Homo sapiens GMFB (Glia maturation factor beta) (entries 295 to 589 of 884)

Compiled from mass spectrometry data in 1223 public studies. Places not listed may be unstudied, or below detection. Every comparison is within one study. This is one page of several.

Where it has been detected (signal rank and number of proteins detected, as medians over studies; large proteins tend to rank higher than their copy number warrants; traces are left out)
MIA PaCa-2 cells: rank 1500 of 5100 (13 studies, middle half 1100 to 2100)
HFF-1 cells: rank 1500 of 4700 (4 studies, 910 to 2700)
Purkinje cells: rank 1200 of 3400 (1 study)
stem cell-derived cerebral organoids: rank 1600 of 5600 (1 study)
JHOC-5 cells: rank 1800 of 6900 (2 studies, 1300 to 2300)
H1944 cells: rank 1100 of 2700 (1 study)
cartilage chondrocytes: rank 1200 of 3100 (1 study)
SNU-387 cells: rank 1700 of 6300 (2 studies, 830 to 2600)
peripheral blood AML blasts: rank 1600 of 5500 (1 study)
Expi293F cells: rank 1300 of 3400 (1 study)
Capan-2 cells: rank 1100 of 2400 (3 studies, 960 to 1300)
gingival fibroblasts (Homo sapiens with Human alphaherpesvirus 1): rank 1600 of 5200 (1 study)
enteroids: rank 1800 of 6300 (1 study)
foreskin fibroblasts: rank 1200 of 3000 (3 studies, 1200 to 2500)
HPAC cells: rank 1100 of 2400 (3 studies, 1000 to 2900)
astrocytes (Homo sapiens with Severe acute respiratory syndrome coronavirus 2): rank 1700 of 5600 (1 study)
293T cells: rank 1600 of 5400 (2 studies, 1400 to 1800)
lung adenocarcinoma cells: rank 1900 of 7100 (2 studies, 1700 to 2000)
Hs68 cells: rank 760 of 1200 (1 study)
tumor-associated macrophages: rank 1500 of 4700 (2 studies, 420 to 2600)
CD4+ T cells: rank 1200 of 2700 (3 studies, 1100 to 1600)
colorectal cancer organoids: rank 1500 of 4600 (2 studies, 760 to 2300)
HCT-15 cells: rank 1700 of 5900 (2 studies, 570 to 2900)
intestine: rank 1100 of 2200 (1 study)
bone marrow mesenchymal stromal cells: rank 1600 of 4800 (2 studies, 1400 to 1800)
left atrium: rank 1600 of 5300 (1 study)
pancreas: rank 1500 of 4500 (5 studies, 1300 to 2600)
HEK293 cells: rank 1800 of 5900 (49 studies, middle half 1300 to 2300)
HCT116 cells: rank 1700 of 5400 (32 studies, middle half 1400 to 2200)
ocular surface: rank 910 of 1600 (1 study)
lung microvascular endothelial cells: rank 1500 of 4600 (1 study)
PL45 cells: rank 1100 of 2500 (1 study)
differentiated SH-SY5Y cells: rank 840 of 1300 (1 study)
adipose-derived stem cells: rank 1300 of 3100 (1 study)
VL-17A cells: rank 1800 of 6100 (1 study)
MCF10A cells: rank 1500 of 4500 (10 studies, middle half 1400 to 1900)
glomerulus: rank 990 of 1900 (3 studies, 880 to 2600)
endometrial stromal cells: rank 820 of 1300 (1 study)
hCMEC/D3 cells: rank 1700 of 5500 (2 studies, 1600 to 1800)
lung: rank 1500 of 4000 (8 studies, middle half 1300 to 1700)
A549-ACE2 cells: rank 1800 of 5700 (3 studies, 1200 to 1900)
UPMM2 cells: rank 1300 of 3000 (1 study)
SW480 cells: rank 1900 of 6900 (7 studies, 1600 to 3900)
K029A cells: rank 1900 of 6600 (1 study)
HAP1 cells: rank 2000 of 7100 (11 studies, middle half 1600 to 2800)
AML cells: rank 1800 of 5700 (3 studies, 530 to 3100)
frontal lobe: rank 1300 of 3000 (1 study)
parietal cortex: rank 1400 of 3700 (1 study)
T24 cells: rank 1800 of 5700 (3 studies, 1600 to 2000)
keratinocytes: rank 1500 of 4000 (5 studies, 1200 to 2700)
MFM223 and MDA-MB-231 cells: rank 2000 of 6900 (1 study)
MNT-1 cells: rank 1800 of 5800 (2 studies, 1400 to 2200)
T-REx-293 cells: rank 2000 of 7100 (2 studies, 1800 to 2200)
coronary artery endothelial cells: rank 1600 of 4700 (3 studies, 1300 to 1900)
HFF-1 cells (Homo sapiens with Monkeypox virus): rank 1300 of 3000 (1 study)
Hs 578T cells: rank 1800 of 5500 (1 study)
Flp-In 293 cells: rank 2100 of 7700 (1 study)
UM-UC-3 cells: rank 1500 of 4100 (2 studies, 1100 to 2000)
right atrium: rank 1700 of 5200 (2 studies, 1500 to 1900)
HUVEC: rank 2100 of 7500 (4 studies, 1700 to 2700)
infrarenal aorta: rank 1200 of 2300 (1 study)
H226 cells: rank 1300 of 3100 (1 study)
KURAMOCHI cells: rank 1700 of 5100 (1 study)
retinal pigment epithelium: rank 2000 of 7100 (1 study)
AC16 cells (Homo sapiens with Severe acute respiratory syndrome coronavirus 2): rank 1600 of 4400 (1 study)
organotypic epidermis: rank 2000 of 6700 (1 study)
breast: rank 1600 of 4200 (4 studies, 500 to 3000)
carotid atherosclerotic plaque: rank 1600 of 4400 (1 study)
A375 cells: rank 1900 of 6000 (12 studies, middle half 1600 to 3000)
iPSC-derived cortical neurons: rank 1800 of 5500 (2 studies, 1500 to 2100)
LNCaP-abl cells: rank 1000 of 1900 (1 study)
visceral adipose tissue: rank 1100 of 1900 (2 studies, 810 to 1300)
MelJuSo cells: rank 2000 of 6700 (1 study)
tear fluid: rank 1300 of 3000 (3 studies, 1200 to 1500)
HT-1080 cells: rank 1700 of 5000 (5 studies, 710 to 2000)
BxPC-3 cells: rank 1200 of 2400 (1 study)
T-ALL cells: rank 2100 of 7500 (1 study)
thyroid gland: rank 1600 of 4100 (2 studies, 1300 to 1900)
RKO cells: rank 2000 of 6500 (6 studies, 1300 to 3600)
HPDE cells: rank 1200 of 2500 (1 study)
pancreatic tumor: rank 2200 of 8200 (2 studies, 1900 to 2600)
DKFZ-BT66 cells: rank 1900 of 5700 (1 study)
astrocytes (Homo sapiens with Human immunodeficiency virus 1 with Severe acute respiratory syndrome coronavirus 2): rank 1800 of 5600 (1 study)
OCI-Ly1 cells: rank 2200 of 7900 (1 study)
kidney tubular epithelial cells: rank 2400 of 9200 (1 study)
exocrine pancreas: rank 1900 of 5800 (2 studies, 1700 to 2100)
menstrual blood-derived mesenchymal stem cells: rank 890 of 1300 (1 study)
uterine fluid: rank 1200 of 2400 (1 study)
A549 cells (Homo sapiens with Severe acute respiratory syndrome coronavirus 2): rank 1600 of 4100 (4 studies, 1100 to 2000)
Hep3B2.1-7 cells: rank 2000 of 6600 (1 study)
iPSC-derived astrocytes: rank 2100 of 6800 (4 studies, 1600 to 4700)
A549 cells: rank 2000 of 6200 (25 studies, middle half 1300 to 2400)
blood neutrophils: rank 1600 of 4100 (5 studies, 890 to 2000)
prostate: rank 1700 of 4700 (2 studies, 1100 to 2300)
cardiac fibroblasts: rank 1400 of 3200 (2 studies)
embryonic stem cells: rank 2100 of 7200 (5 studies, 520 to 2700)
PC-3 and PC-3M cells: rank 1300 of 2600 (1 study)
CFPAC-1 cells: rank 1200 of 2200 (2 studies, 1100 to 1300)
U251 cells: rank 1900 of 5400 (3 studies, 760 to 2000)
kidney cortex: rank 1700 of 4600 (2 studies, 1600 to 1800)
T47D cells: rank 1600 of 4300 (8 studies, middle half 1600 to 1800)
granulosa cells: rank 1500 of 3400 (3 studies, 1400 to 2700)
peripheral blood mononuclear cells: rank 2000 of 6300 (3 studies, 1800 to 2100)
Caki-1 cells: rank 1500 of 3400 (1 study)
pericytes: rank 2000 of 6500 (1 study)
AC16 cells: rank 2000 of 6500 (2 studies, 1800 to 2300)
iPSC-derived retinal pigment epithelium: rank 2200 of 7600 (1 study)
brain microvascular endothelial cells: rank 1800 of 4900 (5 studies, 1500 to 2200)
medulla oblongata: rank 1400 of 2900 (1 study)
cortical plate: rank 1300 of 2600 (1 study)
H1975 cells: rank 1400 of 3000 (1 study)
neural stem cell spheroids: rank 1300 of 2600 (1 study)
HepaRG cells: rank 1200 of 2200 (3 studies, 750 to 1500)
SU.86.86 cells: rank 2300 of 7900 (1 study)
podocytes: rank 1300 of 2400 (1 study)
colorectal tumor: rank 1800 of 5100 (4 studies, 1400 to 2200)
iPSC-derived podocytes: rank 1500 of 3400 (1 study)
IGROV1 cells: rank 1900 of 5200 (1 study)
myocardium: rank 1400 of 2800 (1 study)
right ventricle myocardium: rank 1300 of 2600 (1 study)
macrophages: rank 1600 of 3600 (2 studies, 840 to 2300)
UPMM3 cells: rank 1500 of 3200 (1 study)
LUHMES cells: rank 1800 of 4700 (2 studies, 1700 to 1900)
outer annulus fibrosus: rank 1000 of 1500 (1 study)
Tig120 fibroblasts: rank 1600 of 3500 (1 study)
amnion: rank 1200 of 2100 (1 study)
SK-HEP-1 cells: rank 1600 of 3600 (1 study)
luminal progenitor cells: rank 2000 of 5800 (1 study)
myospheres: rank 1300 of 2500 (1 study)
esophagus: rank 1800 of 4600 (4 studies, 1200 to 2900)
786-O cells: rank 1100 of 1600 (1 study)
vertebra: rank 2000 of 5700 (1 study)
RD cells: rank 2400 of 7700 (2 studies, 1800 to 2900)
LNCaP cells: rank 2100 of 6100 (6 studies, 1200 to 2900)
THP-1 cells (Homo sapiens with Mycobacterium marinum): rank 1500 of 3100 (1 study)
aortic endothelial cells: rank 2100 of 6100 (2 studies, 1800 to 2400)
skull: rank 1900 of 5100 (1 study)
sonicate fluid: rank 1400 of 2700 (1 study)
pleura: rank 2000 of 5500 (1 study)
NCI-H1568 cells: rank 2300 of 7200 (1 study)
SUIT-2 cells: rank 1300 of 2500 (1 study)
lung tumor: rank 1900 of 4700 (5 studies, 1100 to 3200)
lentoid bodies: rank 2500 of 8700 (1 study)
SK-N-BE(2) cells: rank 2200 of 6600 (2 studies, 1800 to 2600)
meibomian gland carcinoma cells: rank 1700 of 3800 (1 study)
BT-20 cells: rank 2100 of 6000 (2 studies, 1200 to 3000)
mitral valve: rank 1500 of 3000 (1 study)
bone marrow stromal stem cells: rank 1700 of 3700 (1 study)
monocyte-derived mature dendritic cells (Homo sapiens with Human alphaherpesvirus 2): rank 1700 of 3900 (1 study)
left ventricle myocardium: rank 1400 of 2700 (1 study)
SUM159PT cells: rank 2100 of 5600 (5 studies, 850 to 3000)
epithelial cells: rank 1500 of 2900 (1 study)
LNCaP AI cells: rank 2300 of 6700 (1 study)
thyroid: rank 1200 of 1900 (1 study)
pancreatic neuroendocrine neoplasm: rank 2300 of 7000 (1 study)
OCI-AML3 cells: rank 1800 of 4100 (3 studies, 1400 to 4100)
skeletal muscle: rank 1900 of 4700 (3 studies, 1800 to 1900)
gastric cancer cell lines: rank 2400 of 7500 (1 study)
dermal lymphatic endothelial cells: rank 1900 of 4600 (1 study)
SNU-423 cells: rank 2300 of 6600 (1 study)
Jurkat cells: rank 2200 of 5900 (16 studies, middle half 1400 to 2800)
AsPC-1 cells: rank 1800 of 4000 (3 studies, 1400 to 2400)
Huh7 cells: rank 2400 of 7300 (10 studies, middle half 1600 to 3200)
oral squamous cell carcinoma: rank 1900 of 4600 (1 study)
primary hepatocytes: rank 2100 of 5400 (2 studies, 1900 to 2200)
differentiated neural progenitor cells: rank 2200 of 5900 (1 study)
heart: rank 1900 of 4300 (2 studies, 1600 to 2100)
ARPE-19 cells: rank 2300 of 6600 (2 studies, 940 to 3600)
skin: rank 1700 of 3600 (8 studies, middle half 1400 to 2000)
N/TERT keratinocytes: rank 1900 of 4700 (1 study)
bile duct: rank 1900 of 4600 (1 study)
trophoblast stem cells: rank 2000 of 5200 (2 studies, 1700 to 2300)
interventricular septum: rank 2100 of 5400 (1 study)
triple-negative breast cancer cells: rank 1400 of 2300 (1 study)
DAOY cells: rank 2200 of 5900 (2 studies, 1300 to 3000)
intestinal organoid monolayers (Homo sapiens with microbial community): rank 2300 of 6300 (1 study)
rectal cancer: rank 1800 of 4000 (1 study)
monocyte-derived mature dendritic cells (Homo sapiens with Human alphaherpesvirus 1): rank 1800 of 3900 (1 study)
valve interstitial cells: rank 2500 of 7600 (1 study)
Calu-3 cells (Homo sapiens with Severe acute respiratory syndrome coronavirus 2): rank 2500 of 7400 (3 studies, 2200 to 2600)
bone marrow: rank 1300 of 1900 (1 study)
K562 cells: rank 2400 of 6900 (15 studies, middle half 2000 to 3100)
Caki-2 cells: rank 1600 of 3300 (1 study)
cultured cancer cells: rank 2600 of 8300 (1 study)
skull bone marrow: rank 1900 of 4300 (1 study)
pancreatic islets: rank 2200 of 5800 (2 studies, 1200 to 3200)
HepG2 cells: rank 2300 of 6200 (19 studies, middle half 1600 to 3200)
SUP-T1 cells: rank 1600 of 3100 (1 study)
HFFF-TERT fibroblasts (Homo sapiens with Vaccinia virus): rank 2400 of 6900 (2 studies, 1600 to 3200)
endometrium: rank 1800 of 4000 (1 study)
iPSC-derived neuronal cells: rank 2500 of 7600 (1 study)
NCI-H1650 cells: rank 1700 of 3300 (1 study)
amniotic fluid cells: rank 1400 of 2200 (2 studies, 930 to 1800)
RPMI-8226 cells: rank 2300 of 6200 (2 studies, 1400 to 3100)
SW620 cells: rank 2300 of 6500 (5 studies, 1500 to 2500)
ileum: rank 1700 of 3500 (1 study)
left ventricle: rank 2100 of 5000 (5 studies, 1700 to 3600)
HFFF-TERT fibroblasts: rank 2400 of 6900 (2 studies, 1600 to 3200)
prostate cancer organoids: rank 2500 of 7100 (1 study)
ACHN cells: rank 1700 of 3400 (1 study)
fibroblasts (Homo sapiens with human cytomegalovirus): rank 2400 of 6600 (1 study)
Calu-3 cells: rank 2500 of 7400 (2 studies, 2200 to 2900)
ventricular zone: rank 1500 of 2600 (1 study)
GP2d cells: rank 2300 of 6200 (1 study)
MCF7 and T47D cells: rank 2500 of 7400 (1 study)
soleus muscle: rank 2200 of 5800 (1 study)
ES-2 cells: rank 2000 of 4800 (1 study)
hepatocytes: rank 1900 of 4100 (7 studies, 1200 to 3500)
renal proximal tubular epithelial cells (Homo sapiens with BK polyomavirus): rank 2600 of 7500 (1 study)
Ishikawa cells: rank 2200 of 5400 (2 studies, 1700 to 2700)
chronic lymphocytic leukemia cells: rank 1800 of 3800 (3 studies, 1700 to 2000)
skin tumor: rank 2400 of 6500 (1 study)
H460 cells: rank 2100 of 4800 (2 studies, 1500 to 2600)
trophectoderm stem cells: rank 1600 of 3000 (1 study)
liver: rank 2100 of 4700 (17 studies, middle half 1600 to 2400)
adrenal gland: rank 2400 of 6300 (3 studies, 2300 to 3700)
brown adipocytes: rank 1700 of 3100 (1 study)
embryoid bodies: rank 2600 of 7200 (1 study)
bone marrow stromal cells: rank 1600 of 2800 (2 studies, 980 to 2200)
subcutaneous adipose tissue: rank 1700 of 3100 (4 studies, 820 to 2800)
UMRC-2 cells: rank 1500 of 2400 (1 study)
renal proximal tubular epithelial cells: rank 2600 of 7500 (1 study)
mesangial cells: rank 2500 of 6800 (1 study)
OKF6/TERT1 cells: rank 1900 of 4100 (1 study)
aortic valve: rank 1900 of 3800 (1 study)
hepatocyte spheroids: rank 1700 of 3200 (3 studies, 1300 to 2000)
naive pluripotent stem cells: rank 2000 of 4300 (1 study)
iPSC-derived neural cells: rank 2800 of 8300 (1 study)
peripheral blood leukocytes: rank 1900 of 4100 (1 study)
SW1463 cells: rank 2800 of 8600 (1 study)
HMC3 cells: rank 2800 of 8100 (2 studies, 1900 to 3600)
NCI-H660 cells: rank 3000 of 9500 (1 study)
MDA-MB-231-LM2 cells: rank 2300 of 5600 (1 study)
stem cell-derived cardiomyocyte aggregates: rank 2000 of 4000 (1 study)
exocrine pancreas parenchyma: rank 1500 of 2500 (1 study)
MRC-5 cells: rank 1800 of 3500 (1 study)
HD-MB03 cells: rank 2000 of 4300 (2 studies, 1700 to 2400)
C3A cells: rank 1800 of 3400 (1 study)
fibroblasts (Homo sapiens with Human betaherpesvirus 5): rank 2600 of 6900 (1 study)
patient-derived tumoroids: rank 2600 of 6600 (1 study)
OVSAHO cells: rank 2200 of 5000 (1 study)
urothelial tumor cells: rank 1900 of 3700 (1 study)
A549 cells (Homo sapiens with Human adenovirus C serotype 5): rank 2400 of 5600 (1 study)
SNU-C5 cells (Homo sapiens with Escherichia coli): rank 3000 of 9100 (1 study)
SCC-25 cells: rank 1800 of 3300 (1 study)
EBC-1 cells: rank 2200 of 5000 (2 studies, 1500 to 3000)
THP-1 macrophages (Homo sapiens with Vaccinia virus): rank 2700 of 7200 (1 study)
iPSC-derived cardiac cells: rank 2600 of 6800 (1 study)
peripheral blood leukemia cells: rank 2400 of 5600 (3 studies, 1600 to 2400)
WM-266-4 cells: rank 1600 of 2500 (1 study)
THP-1 cells (Homo sapiens with Semliki Forest virus): rank 2200 of 4900 (1 study)
MDA-MB-468 cells: rank 2400 of 5600 (5 studies, 1300 to 6800)
MEG-01 cells: rank 2700 of 7300 (2 studies, 2500 to 2900)
heart left ventricle: rank 2400 of 5600 (2 studies, 1800 to 3000)
tumor: rank 2500 of 6200 (1 study)
BT40 cells: rank 2200 of 4600 (1 study)
memory T cells: rank 2400 of 5500 (1 study)
thrombus: rank 1500 of 2300 (1 study)
HBEC3-KT cells: rank 2200 of 4600 (1 study)
EA.hy926 cells: rank 2900 of 7900 (2 studies, 1300 to 4500)
SNU-C5 cells: rank 2900 of 8000 (1 study)
OPM-2 cells: rank 2900 of 8100 (1 study)
tonsil: rank 1900 of 3600 (2 studies, 970 to 2900)
LOUCY cells: rank 2000 of 3600 (1 study)
Caco-2 cells (Homo sapiens with Severe acute respiratory syndrome coronavirus 2): rank 2300 of 5100 (4 studies, 1200 to 2400)
T cells: rank 2200 of 4800 (4 studies, 1100 to 2500)
CaOV3 cells: rank 2300 of 5000 (1 study)
Patu-T cells: rank 1700 of 2800 (1 study)
CCRF-CEM cells: rank 2000 of 3600 (1 study)
U937 cells: rank 2300 of 5100 (4 studies, 1600 to 2800)
intrahepatic cholangiocarcinoma cell lines: rank 1700 of 2700 (1 study)
diffuse intrinsic pontine glioma cells: rank 1900 of 3300 (1 study)
KARPAS-45 cells: rank 1900 of 3400 (1 study)
Caco-2 cells: rank 2300 of 4900 (6 studies, 790 to 2800)
low-density neutrophils: rank 1800 of 3100 (1 study)
ECRF24 cells: rank 1900 of 3300 (1 study)
neutrophils: rank 1800 of 3000 (4 studies, 1300 to 2000)
cancer cell lines: rank 2800 of 6900 (2 studies, 1900 to 3600)
WPMY-1 cells: rank 1800 of 3100 (1 study)
LS180 cells: rank 3500 of 11000 (1 study)
SK-N-SH cells (Homo sapiens with West Nile virus): rank 1900 of 3200 (1 study)
HPB-ALL cells: rank 1900 of 3200 (1 study)
intermediate monocytes: rank 2200 of 4100 (1 study)
bladder cancer cell lines: rank 2400 of 4900 (1 study)
RERF-LC-KJ cells: rank 1900 of 3300 (1 study)
adipocytes: rank 2100 of 3700 (2 studies, 1600 to 2500)
SK-N-SH cells (Homo sapiens with Japanese encephalitis virus): rank 1900 of 3200 (1 study)
brainstem organoids: rank 1900 of 3000 (1 study)
induced hepatocytes: rank 2600 of 5900 (1 study)
MM.1S cells: rank 2600 of 5900 (7 studies, 2400 to 4200)
regulatory T cells: rank 1900 of 3100 (1 study)
cardiac microtissue: rank 2000 of 3300 (1 study)
WI-38 cells: rank 1700 of 2500 (1 study)
Flp-In T-REx 293 cells: rank 3100 of 8300 (1 study)
right atrial appendage: rank 2200 of 3900 (1 study)